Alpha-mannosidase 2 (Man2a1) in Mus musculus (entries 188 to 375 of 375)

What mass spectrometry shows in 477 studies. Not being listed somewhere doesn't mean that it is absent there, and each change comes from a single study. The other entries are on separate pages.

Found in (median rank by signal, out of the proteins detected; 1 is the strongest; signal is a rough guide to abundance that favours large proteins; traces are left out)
alveolar type 2 cells	rank 2200 of 3700 (1 study)
sciatic nerve	rank 3000 of 6700 (4 studies, 2000 to 3800)
heart	rank 2500 of 4500 (5 studies, 1600 to 3900)
3T3-L1 adipocytes	rank 2000 of 3000 (1 study)
brain	rank 3300 of 7800 (5 studies, 2600 to 6100)
BMA3.1A7 cells	rank 2800 of 5500 (1 study)
pancreatic cancer organoids	rank 2700 of 5100 (1 study)
microglia	rank 3200 of 7000 (5 studies, 1400 to 3800)
RAW264.7 cells	rank 2700 of 5100 (4 studies, 1200 to 3000)
pancreatic cancer cells	rank 3300 of 7100 (1 study)
IMG microglial cells	rank 3500 of 7700 (2 studies, 3000 to 4000)
heart left ventricle	rank 2800 of 5000 (1 study)
neuroblastoma tumor	rank 3600 of 8200 (2 studies, 3100 to 4100)
embryonic stem cells	rank 3000 of 5600 (11 studies, middle half 2500 to 3400)
forearm bone	rank 3200 of 6400 (1 study)
right atrium	rank 3000 of 5500 (2 studies)
Pfa1 cells	rank 2600 of 4100 (1 study)
sublingual gland	rank 2500 of 3900 (1 study)
forebrain	rank 3600 of 7600 (1 study)
femur	rank 3300 of 6200 (1 study)
immortalized bone marrow-derived macrophages	rank 3100 of 5700 (2 studies, 2700 to 3500)
pelvis	rank 3300 of 6100 (1 study)
full-grown oocytes	rank 2700 of 4200 (1 study)
skeletal muscle	rank 3700 of 7500 (2 studies, 3100 to 4300)
fetal liver HSPCs	rank 2600 of 3800 (1 study)
left atrium	rank 3200 of 5300 (2 studies, 3100 to 3200)
MEF cells	rank 3200 of 5100 (1 study)
gastruloids	rank 3400 of 5500 (1 study)
cardiomyocytes	rank 3400 of 5500 (1 study)
small cell lung cancer cells	rank 3500 of 5700 (1 study)
spinal cord stem cell cultures	rank 4700 of 7700 (1 study)
cortical neurons	rank 4200 of 6000 (1 study)
spermatocytes	rank 4800 of 7000 (1 study)
pluripotent stem cells	rank 4800 of 7000 (1 study)

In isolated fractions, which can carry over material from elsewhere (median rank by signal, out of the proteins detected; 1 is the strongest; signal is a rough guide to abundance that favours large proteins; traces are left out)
COPI vesicles	rank 7 of 560 (1 study)
placenta, extracellular vesicles	rank 15 of 1200 (1 study)
spleen, integral membranes	rank 37 of 2200 (1 study)
intestine, integral membranes	rank 45 of 1900 (1 study)
kidney, integral membranes	rank 110 of 1700 (1 study)
primary hepatocytes, insoluble fraction	rank 200 of 2200 (1 study)
brain endothelial cells, culture medium	rank 200 of 2000 (1 study)
lung, integral membranes	rank 210 of 2200 (1 study)
intestinal organoids, mitochondria	rank 280 of 2700 (1 study)
splenic dendritic cells, plasma membrane	rank 210 of 1400 (1 study)
reprogrammed hepatocytes, culture medium	rank 240 of 1700 (1 study)
lung, extracellular vesicles	rank 310 of 2600 (1 study)
embryonic fibroblasts, cell surface	rank 150 of 570 (1 study)
brain endothelial cells, extracellular vesicles	rank 440 of 4900 (1 study)
Renca cells, extracellular vesicles	rank 190 of 840 (1 study)
M1 myeloid leukemia cells, cell surface	rank 210 of 990 (1 study)
adipocytes, extracellular vesicles	rank 290 of 1800 (1 study)
urinary bladder, integral membranes	rank 300 of 1800 (1 study)
MC3T3-E1 cells, matrix vesicles	rank 320 of 1600 (1 study)
small intestinal epithelial cells, membranes	rank 630 of 6400 (1 study)
embryonic fibroblasts, chromatin gradient fraction 2	rank 360 of 1900 (1 study)
embryonic stem cells, cell surface	rank 290 of 1000 (1 study)
kidney tubular epithelial cells, mitochondria	rank 340 of 1400 (1 study)
liver, cytoplasm	rank 780 of 6600 (1 study)
liver, membranes	rank 380 of 1600 (1 study)
primary myoblasts, cytoplasm	rank 610 of 3800 (1 study)
T-cell blasts, exosomes	rank 550 of 3100 (1 study)
dermal microvascular endothelial cells, extracellular vesicles	rank 580 of 3300 (1 study)
pancreas, soluble fraction	rank 660 of 4000 (1 study)
SCLC cells, extracellular vesicles	rank 500 of 2300 (1 study)
pancreatic cancer cells, culture medium	rank 560 of 2800 (1 study)
8661 pancreatic cancer cells, culture medium	rank 550 of 2600 (1 study)
C2C12 cells, cytoplasm	rank 990 of 6900 (1 study)
mesothelial cells, membranes	rank 950 of 6000 (1 study)
embryonic fibroblasts, membranes	rank 750 of 3700 (1 study)
bone marrow, membranes	rank 1200 of 8500 (1 study)
C2C12 cells, nucleus	rank 1100 of 5800 (1 study)
cancer-associated fibroblasts, culture medium	rank 840 of 3400 (1 study)
T-cell blasts, T-cell immunological synaptosomes	rank 930 of 3300 (1 study)
gonadal white adipocytes, culture medium	rank 1900 of 6900 (1 study)

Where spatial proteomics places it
Golgi apparatus	kidney
golgi apparatus	liver
endoplasmic reticulum and golgi apparatus	E14TG2a cells

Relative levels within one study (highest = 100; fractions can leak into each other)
right atrium 100, left atrium 77, right ventricle 21
mesangial cells 100, glomerular endothelial cells 45, podocytes 7
liver 100, kidney 47, brain 18
cultured microglia 100, BV-2 cells 93, microglia 33
liver 100, kidney 52, brain 17
spleen 100, liver 99, bone marrow 84, stomach 84, down to brain 12
paw skin 100, sciatic nerve 68, dorsal root ganglion 20
fractions of 4T1 cells: motile vesicles 100, 2800 g pellet 77, blebbisomes 21, large extracellular vesicles 15, down to small extracellular vesicles 11

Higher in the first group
conditioned medium of lethally irradiated mouse 3T3-J2 fibroblast feeder cells | low-quality vs standard-quality feeder layer, medium at 6 h | 2.7-fold (n=3)
conditioned medium of lethally irradiated mouse 3T3-J2 fibroblast feeder cells | low-quality vs standard-quality feeder layer, medium at 16 h | 4-fold (n=3)
aorta arch of adult male Ldlr-/- mice | high-fat diet vs normal chow diet | 2-fold (n=5)
interscapular brown adipose tissue of mice | high-fat diet vs normal chow diet | 1.4-fold (n=4)
brown adipose tissue of mice | Emc3 knockout vs floxed control | 2.2-fold (n=3)
mouse embryonic fibroblasts and early iPSC colonies during reprogramming with Yamanaka factors | CYLD-deficient vs wild-type, day 3 of reprogramming | 2.2-fold (n=3)
mouse embryonic fibroblasts and early iPSC colonies during reprogramming with Yamanaka factors | CYLD-deficient vs wild-type, day 4 of reprogramming | 1.9-fold (n=3)
conditioned Opti-MEM medium (secretome) of doxycycline-induced Cas9 mouse embryonic fibroblasts | Dmxl1 and Dmxl2 double knockout vs control sgRNA | 4.4-fold (n=5)
46C mouse embryonic stem cells | 2i + LIF medium vs serum + LIF medium | 2.1-fold (n=2)
epididymal visceral white adipose tissue of mice | 8 weeks high-fat diet vs 8 weeks regular chow | 2.3-fold (n=5)
epididymal visceral white adipose tissue of mice | 4 weeks high-fat diet then 4 weeks chow vs 8 weeks regular chow | 2.9-fold (n=5)
forepaws of mice | RDEB vs wild type, 10 weeks old | 4.3-fold (n=3)
mouse embryonic stem cell-derived gastruloids | 96 h vs 0 h | 1.8-fold (n=3)
mouse embryonic stem cell-derived gastruloids | 120 h vs 0 h | 2.6-fold (n=3)
mouse embryonic stem cell-derived gastruloids | 72 h vs 0 h | 1.6-fold (n=3)
neutrophils differentiated from mouse Hoxb8 cells for 4 days vs mouse Hoxb8 cell-derived progenitors, before differentiation | day 4 neutrophils vs day 0 progenitors, control cells | 3-fold (n=3)
kidney of adult mice | unilateral ureteral obstruction vs sham operation | 6.7-fold (n=5)
mitochondria isolated from liver of adult C3H/HeJ mice | DEN-induced tumor vs saline-treated liver | 2.8-fold (n=8)
mitochondria isolated from liver of adult C3H/HeJ mice | DEN-induced tumor vs nontumor tissue of DEN-treated mice | 2-fold (n=9)
liver of C57BL/6N-background mice | Apc/Smad4 intestinal cancer cachexia vs wild-type littermates, females | 1.3-fold (n=2)
liver of C57BL/6N-background mice | Apc/Smad4 intestinal cancer cachexia vs wild-type littermates, males | 1.4-fold (n=2)
liver of BALB/c nude mice | SEKI melanoma xenograft cachexia vs tumour-free controls, females | 1.6-fold (n=2)
liver of BALB/c nude mice | SEKI melanoma xenograft cachexia vs tumour-free controls, males | 1.4-fold (n=2)
liver of mice | HPRT1 DsiRNA lipid nanoparticles vs no lipid nanoparticles, wild type | 1.6-fold (n=3)
cytoplasmic fraction of livers from 3-month-old C57BL/6 mice | hepatocyte-specific Atg7 knockout vs control | 1.7-fold
cytoplasmic fraction of livers from 3-month-old C57BL/6 mice | hepatocyte Atg7 knockout with p62 S351A vs control | 1.8-fold
cytoplasmic fraction of livers from 3-month-old C57BL/6 mice | hepatocyte Atg7 knockout with p62 T352A vs control | 1.7-fold
liver of adult male CD2F1 mice | C26 tumour-bearing cachexia vs PBS control, both vehicle-treated | 2.1-fold (n=4)
lungs of adult mice with doxycycline-inducible Nedd4-2 deletion in lung epithelial cells and littermate controls | Nedd4-2 conditional knockout vs control, both on vehicle food | 1.5-fold (n=8)
lung of adult male C57BL/6 mice | LPS vs saline control | 1.7-fold (n=3)
lung of adult male C57BL/6 mice | LPS plus insulin vs saline control | 1.5-fold (n=3)
lung tissue of mice | bleomycin vs saline, in Vcan heterozygous mice | 2.4-fold (n=3)
lung of adult C57BL/6J mice | bleomycin (21 days) vs PBS, in wild type | 1.3-fold (n=3)
matrix vesicles isolated from extracellular matrix of MC3T3-E1 mouse osteoblast cultures | day 21 vs day 7 of osteogenic differentiation | 2-fold (n=3)
mouse embryonic fibroblast (MEF) cells | osmotic stress (sucrose 450 mosm/L, 24 h) vs control medium, both mock transfected | 1.6-fold (n=5)
mouse MH22a hepatoma cells | tirapazamine-resistant subline (kept in 5 µM tirapazamine) vs parental line | 1.4-fold (n=3)
oocyte-like cells (mini-oocytes) induced in culture from mouse embryonic stem cells vs fully grown oocytes collected from ovaries of mice | 4F mini-oocytes (day 21) vs in vivo fully grown oocytes | 4.3-fold (n=3)
oocyte-like cells (mini-oocytes) induced in culture from mouse embryonic stem cells vs fully grown oocytes collected from ovaries of mice | 8F mini-oocytes (day 21) vs in vivo fully grown oocytes | 4.4-fold (n=3)
purified monocytic myeloid-derived suppressor cells differentiated ex vivo from bone marrow of C57BL/6 mice vs ex vivo differentiated bone marrow-derived myeloid cells of C57BL/6 mice cultured in B16F0-MCSF conditioned medium | monocytic MDSC vs TAM | 2.3-fold (n=3)
mouse NIH-3T3 fibroblasts | valinomycin with oleic acid vs valinomycin alone | 1.8-fold (n=3)
pancreatic islets of female mice | beta-cell Vps41 knockout vs floxed control | 2.3-fold (n=3)
primary hepatocytes isolated from liver of adult male C57BL/6NTac mice and 2D-cultured vs liver of adult male C57BL/6NTac mice | 24 h 2D culture of primary hepatocytes vs whole liver | 3.1-fold (n=8)
right ventricle of mice | Pkp2 conditional knockout vs control | 1.9-fold (n=5)
sorted male germ cells from mouse testis | round spermatids vs late diplotene spermatocytes | 7.4-fold (n=3)
sorted male germ cells from mouse testis | early diplotene vs late pachytene spermatocytes | 5.8-fold (n=3)

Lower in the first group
secreted proteins in concentrated culture supernatant of mouse 9091 pancreatic cancer cells | trametinib plus nintedanib (3 days) vs untreated | 1.7-fold (n=3)
adipocyte-derived extracellular vesicles from epididymal white adipose tissue of male C57BL/6J mice, isolated by ultracentrifugation | obese vs lean mice, ultracentrifugation-isolated AdEVs | 2.1-fold (n=4)
amniotic fluid of mouse fetuses | day 15 vs day 13 | 2.7-fold (n=3)
primary B cells from mouse lymph nodes, activated in culture | LPS + IL-4 stimulation vs naive | 1.6-fold (n=3)
primary B cells from mouse lymph nodes | MYCi361 vs untreated, both activated | 1.6-fold (n=3)
primary B cells from mouse lymph nodes | activated vs naive | 3.9-fold (n=3)
B cells purified from lymph nodes of adult C57BL/6 mice | anti-CD40 (40 h) vs naive | 1.6-fold (n=3)
B cells purified from lymph nodes of adult C57BL/6 mice | anti-CD40 + IL-4 (40 h) vs naive | 1.6-fold (n=3)
B cells purified from lymph nodes of adult C57BL/6 mice | anti-IgM + anti-CD40 (40 h) vs naive | 1.7-fold (n=3)
B cells purified from lymph nodes of adult C57BL/6 mice | anti-IgM + anti-CD40 + IL-4 (40 h) vs naive | 2.4-fold (n=3)
B cells purified from lymph nodes of adult C57BL/6 mice | anti-IgM + IL-4 (40 h) vs naive | 2.3-fold (n=3)
mitochondria isolated from immortalized mouse brown adipocytes differentiated in culture | Mtch2 siRNA knockdown vs control siRNA | 1.7-fold (n=4)
cultured dorsal root ganglion explants of adult wild-type mice | oxaliplatin (25 uM, 48 h) vs vehicle | 1.6-fold (n=4)
mouse embryonic fibroblasts and early iPSC colonies during reprogramming with Yamanaka factors | day 3 vs day 0 of reprogramming, wild-type | 2.2-fold (n=3)
mouse embryonic stem cells (E14TG2a) differentiated towards epiblast-like cells | 24 h of epiblast-like cell induction vs untreated | 1.5-fold (n=4)
mouse embryonic stem cells (E14TG2a) differentiated towards epiblast-like cells | 48 h of epiblast-like cell induction vs untreated | 1.9-fold (n=4)
mouse embryonic stem cells (E14TG2a) differentiated towards epiblast-like cells | 72 h of epiblast-like cell induction vs untreated | 1.9-fold (n=4)
mouse E14Tg2a embryonic stem cells | serum/LIF steady state vs 2iL ground state | 4.6-fold (n=3)
mouse E14Tg2a embryonic stem cells | epiblast-like stem cells (72 h) vs 2iL ground state | 3.7-fold (n=3)
mouse E14Tg2a embryonic stem cells | 2iL to serum/LIF for 1 day vs 2iL | 2-fold (n=3)
mouse E14Tg2a embryonic stem cells | 2iL to serum/LIF for 3 days vs 2iL | 3.8-fold (n=3); this study has 2 more such comparisons
immortalized mouse macrophages with CRISPR MARCKS knockout | LPS (6 h) vs untreated, in MARCKS knockout cells | 1.6-fold (n=3)
immortalized mouse macrophages with CRISPR MARCKS knockout | LPS (24 h) vs untreated, in MARCKS knockout cells | 1.5-fold (n=3)
extracellular vesicles from J774 mouse macrophage cultures | Coxiella burnetii infection vs uninfected | 1.6-fold
liver of mice | liver-specific Lonp1 knockout vs wild type | 1.7-fold (n=3)
lungs of adult mice with doxycycline-inducible Nedd4-2 deletion in lung epithelial cells and littermate controls | pirfenidone vs vehicle in Nedd4-2 conditional knockout mice | 1.5-fold (n=8)
CD11b-positive microglia isolated from cerebrum of mice | APP NL-G-F knock-in vs wild type, 12 months old | 1.5-fold (n=3)
mouse NIH-3T3 fibroblasts | valinomycin vs vehicle | 2-fold (n=3)
conditioned medium of cultured pancreatic cancer cells derived from KPCP mouse tumors | BB94 vs DMSO | 1.5-fold (n=3)
tear fluid of C57BL/6 mice | female vs male, in young mice | 1.7-fold (n=9)

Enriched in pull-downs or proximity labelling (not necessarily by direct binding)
streptavidin pull-downs of biotinylated proteins from BV-2 mouse microglia expressing TurboID alone vs streptavidin pull-downs of biotinylated proteins from untransduced BV-2 mouse microglia | TurboID-expressing cells vs untransduced cells, both with biotin and PBS | quantified only in TurboID PBS (n=3)
lysosome immunoprecipitates from liver of adult mice | LysoTag (L+) lysosome IP vs control (L-) IP | 75-fold (n=3)
streptavidin pull-downs from mouse MuTuDC dendritic cells expressing TurboID-IRAP | biotin added vs no biotin, after yeast cell uptake | quantified only in with biotin (n=4)

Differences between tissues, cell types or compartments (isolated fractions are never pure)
extracellular vesicles from mouse 4T1 breast cancer cells | MoVes vs small EVs | 10-fold higher (n=3)
extracellular vesicles from mouse 4T1 breast cancer cells | MoVes vs large EVs | 5.9-fold higher (n=3)
Mus musculus | brain capillary fraction vs whole brain lysate | 7.7-fold higher (n=4)
Mus musculus | cTECs vs mTECs | 1.7-fold higher (n=3)
FACS-sorted cells from mouse embryonic stem cell-derived gastruloids | GFP-positive vs reporter-negative cells | 1.9-fold higher (n=3)
FACS-sorted cells from mouse embryonic stem cell-derived gastruloids | RFP-positive vs reporter-negative cells | 3.4-fold higher (n=3)
laser-capture microdissected regions of mouse small intestine | crypt region (Paneth cell-enriched) vs villi | 3.7-fold higher (n=3)
laser-capture microdissected regions of mouse small intestine | crypt region (Paneth cell-enriched) vs smooth muscle | 11-fold higher (n=3)
Mus musculus | kidney vs brain | 2.5-fold higher (n=2)
Mus musculus | kidney vs brain | 2.9-fold higher (n=2)
Mus musculus nuclear extract | kidney vs liver, ZT4 | 2.4-fold lower (n=3)
Mus musculus | liver vs brain | 5.5-fold higher (n=2)
Mus musculus | liver vs brain | 5.7-fold higher (n=2)
Mus musculus membranes | lung vs liver | 2.3-fold higher (n=3)
Mus musculus | mesangial cells vs endothelial cells | 2.2-fold higher (n=5)
Mus musculus | pDC vs cDC1 | 1.9-fold lower (n=4)
Mus musculus | podocytes vs endothelial cells | 5.7-fold lower (n=5)
heart tissue of mice | right atrium vs right ventricle | 4.5-fold higher (n=3)
Mus musculus | epithelial cell-enriched fraction vs whole jejunum tissue | 2.4-fold lower (n=9)
Mus musculus T-cell blasts | TIS vs parental cell lysate | 9-fold lower (n=3)
Mus musculus T-cell blasts | exosomes vs parental cell lysate | 5.5-fold higher (n=3)
Mus musculus T-cell blasts | exosomes vs parental cell lysate | 3.5-fold higher (n=3)

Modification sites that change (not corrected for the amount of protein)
S80 phosphorylation (P27046): ULK1/ULK2 double knockout mouse embryonic fibroblasts | HBSS starvation (1 h) vs fed DMEM, in ULK1-re-expressing cells | 3.1-fold lower (n=5)
S80 O-GalNAc glycosylation (P27046): submandibular gland of six-month-old male mice | Galnt3 knockout vs wild type | 1.4-fold higher (n=2)
S82 phosphorylation (P27046): quiescent primary lung fibroblasts from mice, grown to confluence in culture | 32 °C vs 37 °C, both in 350 mOsm/l medium | 1.6-fold higher (n=2)